Title: HYAL3 – Hyaluronidase-3 in Homo sapiens

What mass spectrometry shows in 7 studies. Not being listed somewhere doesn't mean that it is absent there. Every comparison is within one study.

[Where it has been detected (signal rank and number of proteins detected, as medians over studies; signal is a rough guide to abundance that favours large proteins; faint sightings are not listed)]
pelvis bone marrow  no. 3300 of 5500 (1 study)
neutrophils  no. 3200 of 5000 (1 study)
HEL cells  no. 3400 of 5500 (1 study)
THP-1 cells  no. 3300 of 5000 (2 studies, 2700 to 3800)
vertebra bone marrow  no. 3600 of 5400 (1 study)

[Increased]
CD34-positive hematopoietic stem cells from mobilized peripheral blood of healthy donors, expanded in vitro | 14 days on 2D polystyrene vs day 0 | 4.1× (n=4)
CD34-positive hematopoietic stem cells from mobilized peripheral blood of healthy donors, expanded in vitro | 14 days on 3D PDMS scaffolds vs day 0 | 3.2× (n=4)

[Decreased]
human LNCaP cells | compound T (48 h) vs DMSO | 1.9× (n=3)